## Tc00.1047053506693.50 (Uncharacterized protein), Trypanosoma cruzi

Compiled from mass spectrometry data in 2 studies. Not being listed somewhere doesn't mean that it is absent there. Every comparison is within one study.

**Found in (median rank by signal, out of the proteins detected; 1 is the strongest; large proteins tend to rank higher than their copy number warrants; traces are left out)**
- epimastigotes: rank 2400 of 7500 (1 study)
- cultured cells: rank 1700 of 3200 (1 study)

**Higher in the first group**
- metacyclic trypomastigotes vs epimastigotes, in Trypanosoma cruzi Sylvio X10 metacyclic trypomastigotes purified from culture vs Trypanosoma cruzi Sylvio X10 epimastigotes from axenic culture: 2.2x (n=4)
- cell-derived trypomastigotes vs epimastigotes, in Trypanosoma cruzi Sylvio X10 cell culture-derived trypomastigotes from infected H9-C2 cardiomyocyte cultures vs Trypanosoma cruzi Sylvio X10 epimastigotes from axenic culture: 3.4x (n=4)

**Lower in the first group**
- amastigote vs epimastigote stage, in Trypanosoma cruzi CL Brener parasites: 3.7x (n=8)